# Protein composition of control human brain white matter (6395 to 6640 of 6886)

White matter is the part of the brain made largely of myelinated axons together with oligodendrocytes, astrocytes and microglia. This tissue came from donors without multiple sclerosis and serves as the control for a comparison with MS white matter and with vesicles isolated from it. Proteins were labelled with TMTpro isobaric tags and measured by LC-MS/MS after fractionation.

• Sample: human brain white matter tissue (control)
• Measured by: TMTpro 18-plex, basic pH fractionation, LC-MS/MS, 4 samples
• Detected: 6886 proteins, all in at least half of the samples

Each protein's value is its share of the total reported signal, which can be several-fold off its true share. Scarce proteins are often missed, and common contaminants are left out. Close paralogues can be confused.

Symbol	Protein	Amount (ppm)
ILDR2	Immunoglobulin-like domain-containing receptor 2	5.5
LRRC58	Leucine-rich repeat-containing protein 58	5.5
STMN4	Stathmin-4	5.4
ALDH3B1	Aldehyde dehydrogenase family 3 member B1	5.4
PHF3	PHD finger protein 3	5.4
LMF1	Lipase maturation factor 1	5.4
DTNBP1	Dysbindin	5.4
UACA	Uveal autoantigen with coiled-coil domains and ankyrin repeats	5.4
AIFM2	Ferroptosis suppressor protein 1	5.4
PAFAH2	Platelet-activating factor acetylhydrolase 2, cytoplasmic	5.4
ALDH1L2	10-formyltetrahydrofolate dehydrogenase	5.4
CSMD3	CUB and sushi domain-containing protein 3	5.4
GPX3	Glutathione peroxidase 3	5.4
RBX1	E3 ubiquitin-protein ligase RBX1	5.3
PPIE	Peptidyl-prolyl cis-trans isomerase E	5.3
NUP35	Nucleoporin NUP35	5.3
CYP2U1	Cytochrome P450 2U1	5.3
KLHL36	Kelch-like protein 36	5.3
H0Y858	Toll-like receptor 9	5.3
IPO4	Importin-4	5.3
RNF13	E3 ubiquitin-protein ligase RNF13	5.3
MEX3A	RNA-binding protein MEX3A	5.3
SNX22	Sorting nexin-22	5.3
SLC25A16	Solute carrier family 25 member 16	5.2
PDE4C	Phosphodiesterase	5.2
PRDM11	PR domain-containing protein 11	5.2
SIDT1	SID1 transmembrane family member 1	5.2
UAP1	UDP-N-acetylhexosamine pyrophosphorylase	5.2
GNL3	Guanine nucleotide-binding protein-like 3	5.2
PKLR	Pyruvate kinase PKLR	5.2
DCTPP1	dCTP pyrophosphatase 1	5.2
TMA16	Translation machinery-associated protein 16	5.2
ZHX2	Zinc fingers and homeoboxes protein 2	5.2
PEX6	Peroxisomal ATPase PEX6	5.2
GRAMD2B	GRAM domain-containing protein 2B	5.2
ADCY6	Adenylate cyclase type 6	5.2
RRP1	Ribosomal RNA processing protein 1 homolog A	5.2
PIN4	Peptidyl-prolyl cis-trans isomerase NIMA-interacting 4	5.2
LRFN4	Leucine-rich repeat and fibronectin type-III domain-containing protein 4	5.2
SOWAHA	Ankyrin repeat domain-containing protein SOWAHA	5.2
TMPRSS5	Transmembrane protease serine 5	5.2
EVI5	Ecotropic viral integration site 5 protein homolog	5.2
HLA-DPA1	HLA class II histocompatibility antigen, DP alpha 1 chain	5.1
SRA1	Steroid receptor RNA activator 1	5.1
TRPM4	Transient receptor potential cation channel subfamily M member 4	5.1
MASP1	Mannan-binding lectin serine protease 1	5.1
TRIM4	E3 ubiquitin-protein ligase TRIM4	5.1
FAM8A1	Protein FAM8A1	5.1
CNTNAP3B	Contactin-associated protein-like 3B	5.1
STRN4	Striatin-4	5.1
SAMD8	Sphingomyelin synthase-related protein 1	5.1
PRPF40B	PRP40 pre-mRNA processing factor 40 homolog B (Yeast), isoform CRA_a	5
BNIP3L	BCL2/adenovirus E1B 19 kDa protein-interacting protein 3-like	5
CCNYL1	Cyclin-Y-like protein 1	5
HDAC8	Histone deacetylase 8	5
DPY19L3	Probable C-mannosyltransferase DPY19L3	5
USP12	Ubiquitin carboxyl-terminal hydrolase 12	5
SIPA1L3	Signal-induced proliferation-associated 1-like protein 3	5
ABHD5	1-acylglycerol-3-phosphate O-acyltransferase ABHD5	5
WDR75	WD repeat-containing protein 75	5
PLCD4	1-phosphatidylinositol 4,5-bisphosphate phosphodiesterase delta-4	5
SRFBP1	Serum response factor-binding protein 1	5
THNSL2	Threonine synthase-like 2	5
AKAP11	A-kinase anchor protein 11	5
RPS15	Small ribosomal subunit protein uS19	5
MDC1	Mediator of DNA damage checkpoint protein 1	5
AP3S2	AP-3 complex subunit sigma-2	5
ZMIZ1	Zinc finger MIZ domain-containing protein 1	5
GNL3L	Guanine nucleotide binding protein-like 3 (Nucleolar)-like, isoform CRA_b	4.9
SIPA1	Signal-induced proliferation-associated protein 1	4.9
IL6ST	Interleukin-6 receptor subunit beta	4.9
MED15	Mediator of RNA polymerase II transcription subunit 15	4.9
SMAD9	Mothers against decapentaplegic homolog 9	4.9
NOL8	Nucleolar protein 8	4.9
IRAK4	Interleukin-1 receptor-associated kinase 4	4.9
PIGU	GPI-anchor transamidase component PIGU	4.9
TCEAL7	Transcription elongation factor A protein-like 7	4.9
LAMP5	Lysosome-associated membrane glycoprotein 5	4.9
PRPF3	U4/U6 small nuclear ribonucleoprotein Prp3	4.9
CREG2	Protein CREG2	4.8
PTER	N-acetyltaurine hydrolase	4.8
OVCA2	Esterase OVCA2	4.8
LYRM1	LYR motif-containing protein 1	4.8
VPS72	Vacuolar protein sorting-associated protein 72 homolog	4.8
NMNAT3	Nicotinamide/nicotinic acid mononucleotide adenylyltransferase 3	4.8
EPHA3	Receptor protein-tyrosine kinase	4.8
ASIC1	Acid-sensing ion channel 1	4.8
PWP1	Periodic tryptophan protein 1 homolog	4.8
CIC	Protein capicua homolog	4.8
SZRD1	SUZ RNA-binding domain-containing	4.8
ZFYVE26	Zinc finger FYVE domain-containing protein 26	4.7
NCF1B	Putative neutrophil cytosol factor 1B	4.7
MAP3K11	Mitogen-activated protein kinase kinase kinase 11	4.7
HYPK	Huntingtin-interacting protein K	4.7
SCAF8	SR-related and CTD-associated factor 8	4.7
ATM	Serine-protein kinase ATM	4.7
HEATR6	HEAT repeat-containing protein 6	4.7
RAPGEF5	Rap guanine nucleotide exchange factor 5	4.7
CTCF	Transcriptional repressor CTCF	4.7
TMF1	TATA element modulatory factor	4.7
QRSL1	Glutamyl-tRNA(Gln) amidotransferase subunit A, mitochondrial	4.7
CAMK2N2	Calcium/calmodulin-dependent protein kinase II inhibitor 2	4.6
TMEM132C	Transmembrane protein 132C	4.6
CCDC9	Coiled-coil domain-containing protein 9	4.6
ITPR3	Inositol 1,4,5-trisphosphate-gated calcium channel ITPR3	4.6
THEMIS	Protein THEMIS	4.6
FNTB	Protein farnesyltransferase subunit beta	4.6
PRTN3	Myeloblastin	4.6
MME	Neprilysin	4.6
CHKA	Choline kinase alpha	4.6
SMARCB1	SWI/SNF-related matrix-associated actin-dependent regulator of chromatin subfamily B member 1	4.6
ISG15	Ubiquitin-like protein ISG15	4.6
CASTOR1	Cytosolic arginine sensor for mTORC1 subunit 1	4.6
EXOSC8	Exosome complex component RRP43	4.5
ENY2	Transcription and mRNA export factor ENY2	4.5
CKMT2	Creatine kinase S-type, mitochondrial	4.5
CHD6	Chromodomain-helicase-DNA-binding protein 6	4.5
ALK	Tyrosine-protein kinase receptor	4.5
FAM20B	Glycosaminoglycan xylosylkinase	4.5
PHACTR3	Phosphatase and actin regulator 3	4.5
TOM1L1	TOM1-like protein 1	4.4
EHMT1	Histone-lysine N-methyltransferase EHMT1	4.4
MORC3	MORC family CW-type zinc finger protein 3	4.4
CNOT2	CCR4-NOT transcription complex subunit 2	4.4
TBC1D14	TBC1 domain family member 14	4.4
WAPL	Wings apart-like protein homolog	4.4
RNF2	E3 ubiquitin-protein ligase RING2	4.4
SETDB1	Histone-lysine N-methyltransferase SETDB1	4.4
OBSL1	Obscurin-like protein 1	4.4
IRS1	Insulin receptor substrate 1	4.4
NKTR	NK-tumor recognition protein	4.4
GPAT3	Glycerol-3-phosphate acyltransferase 3	4.4
TAF5	Transcription initiation factor TFIID subunit 5	4.3
RASGRP1	RAS guanyl-releasing protein 1	4.3
RGCC	Regulator of cell cycle RGCC	4.3
RB1	Retinoblastoma-associated protein	4.3
PTPRO	Receptor-type tyrosine-protein phosphatase O	4.3
SLC6A9	Sodium- and chloride-dependent glycine transporter 1	4.3
HEATR3	HEAT repeat-containing protein 3	4.3
RPS27L	Ribosomal protein eS27-like	4.3
GALNT15	Polypeptide N-acetylgalactosaminyltransferase	4.3
PHRF1	PHD and RING finger domain-containing protein 1	4.3
MRPL16	Large ribosomal subunit protein uL16m	4.3
FBXL4	F-box/LRR-repeat protein 4	4.3
TCEAL1	Transcription elongation factor A protein-like 1	4.2
CPTP	Ceramide-1-phosphate transfer protein	4.2
SRSF5	Serine/arginine-rich splicing factor 5	4.2
PEG10	Retrotransposon-derived protein PEG10	4.2
DYNC2I2	Cytoplasmic dynein 2 intermediate chain 2	4.2
CHADL	Chondroadherin-like protein	4.2
ITGB3	Integrin beta-3	4.2
NMI	N-myc-interactor	4.2
TTLL1	Polyglutamylase complex subunit TTLL1	4.2
ITPKC	Inositol-trisphosphate 3-kinase C	4.2
SLC39A14	Metal cation symporter ZIP14	4.2
IGSF3	Immunoglobulin superfamily member 3	4.1
TES	Testin	4.1
ALG5	Dolichyl-phosphate beta-glucosyltransferase	4.1
ABCC12	ATP-binding cassette sub-family C member 12	4.1
SAA2-SAA4	SAA2-SAA4 readthrough	4.1
MRPL47	Large ribosomal subunit protein uL29m	4.1
C2orf72	Uncharacterized protein C2orf72	4.1
IFT52	Intraflagellar transport protein 52 homolog	4.1
BRD1	Bromodomain-containing protein 1	4.1
MET	Hepatocyte growth factor receptor	4.1
AXL	Tyrosine-protein kinase receptor UFO	4.1
MAST2	Non-specific serine/threonine protein kinase	4
ATP8B2	Phospholipid-transporting ATPase ID	4
PHOSPHO1	Phosphoethanolamine/phosphocholine phosphatase	4
CDC123	Cell division cycle protein 123 homolog	4
PFKFB4	6-phosphofructo-2-kinase/fructose-2,6-bisphosphatase 4	4
SAMD9L	Sterile alpha motif domain-containing protein 9-like	4
DDX19B	ATP-dependent RNA helicase DDX19B	4
CASP7	Caspase-7	4
ATP11B	Phospholipid-transporting ATPase IF	4
CFAP418	Cilia- and flagella-associated protein 418	4
F11R	Junctional adhesion molecule A	4
PLSCR3	Phospholipid scramblase	4
DNER	Delta and Notch-like epidermal growth factor-related receptor	4
RWDD4	RWD domain containing 4A	4
QSOX2	Sulfhydryl oxidase 2	4
PDGFRA	Platelet-derived growth factor receptor alpha	4
RAB7B	Ras-related protein Rab-7b	4
NFYC	Nuclear transcription factor Y subunit gamma	3.9
PAPOLG	Poly(A) polymerase gamma	3.9
B4GALT7	Beta-1,4-galactosyltransferase 7	3.9
IGHV3OR16-12	Immunoglobulin heavy variable 3/OR16-12 (non-functional)	3.9
RPS27AP5	40S ribosomal protein S27a	3.9
RRP8	Ribosomal RNA-processing protein 8	3.9
TOMM20	Mitochondrial import receptor subunit TOM20 homolog	3.9
RFC1	Replication factor C subunit 1	3.9
RIC8B	Synembryn-B	3.9
DNA2	DNA replication ATP-dependent helicase/nuclease DNA2	3.8
C1QTNF4	Complement C1q tumor necrosis factor-related protein 4	3.8
TANGO6	Transport and Golgi organization protein 6 homolog	3.8
PF4	Platelet factor 4	3.8
FEN1	Flap endonuclease 1	3.8
DLC1	Rho GTPase-activating protein 7	3.8
RNF40	E3 ubiquitin-protein ligase BRE1B	3.8
MRPL54	Large ribosomal subunit protein mL54	3.8
ABCD1	ATP-binding cassette sub-family D member 1	3.8
MYO1G	Unconventional myosin-Ig	3.8
USP6NL	USP6 N-terminal-like protein	3.8
NSMAF	Protein FAN	3.8
REPIN1	DNA-binding protein REPIN1	3.7
OSBPL10	Oxysterol-binding protein-related protein 10	3.7
PNMA2	Paraneoplastic antigen Ma2	3.7
GTF2H3	General transcription factor IIH subunit 3	3.7
RAB11A	Ras-related protein Rab-11A	3.7
LRCH1	Leucine-rich repeat and calponin homology domain-containing protein 1	3.7
MSI1	RNA-binding protein Musashi homolog 1	3.7
PPIL4	Peptidyl-prolyl cis-trans isomerase-like 4	3.7
STRBP	Spermatid perinuclear RNA-binding protein	3.7
DCLK3	Serine/threonine-protein kinase DCLK3	3.6
POLR3A	DNA-directed RNA polymerase III subunit RPC1	3.6
TTN	Titin	3.6
ADAM17	Disintegrin and metalloproteinase domain-containing protein 17	3.6
COA5	Cytochrome c oxidase assembly factor 5	3.6
CNOT11	CCR4-NOT transcription complex subunit 11	3.6
OBSCN	Non-specific serine/threonine protein kinase	3.6
TMEM231	Transmembrane protein 231	3.6
ABRACL	Costars family protein ABRACL	3.6
H3C1	Histone H3.1	3.6
SLC5A11	Sodium/myo-inositol cotransporter 2	3.6
HCN4	Potassium/sodium hyperpolarization-activated cyclic nucleotide-gated channel 4	3.6
TMEM106B	Transmembrane protein 106B	3.6
NLGN4Y	Neuroligin-4, Y-linked	3.6
SLC25A33	Solute carrier family 25 member 33	3.6
AKTIP	AKT-interacting protein	3.6
NELFCD	Negative elongation factor C/D	3.6
MAP3K15	Mitogen-activated protein kinase kinase kinase 15	3.6
CROT	Peroxisomal carnitine O-octanoyltransferase	3.6
GPR155	Lysosomal cholesterol signaling protein	3.5
RBM3	RNA-binding protein 3	3.5
PLPP6	Polyisoprenoid diphosphate/phosphate phosphohydrolase PLPP6	3.5
COQ10A	Coenzyme Q-binding protein COQ10 homolog A, mitochondrial	3.5
SP100	Nuclear autoantigen Sp-100	3.5
PAN2	PAN2-PAN3 deadenylation complex catalytic subunit PAN2	3.5
CSNK1G2	Casein kinase I isoform gamma-2	3.5
RUSC2	AP-4 complex accessory subunit RUSC2	3.5
RRAGB	Ras-related GTP-binding protein B	3.5
RARRES2	Chemerin	3.5
CLGN	Calmegin	3.5
CDK9	Cyclin-dependent kinase 9	3.5
TGFBR1	Receptor protein serine/threonine kinase	3.5
RNF149	E3 ubiquitin-protein ligase RNF149	3.4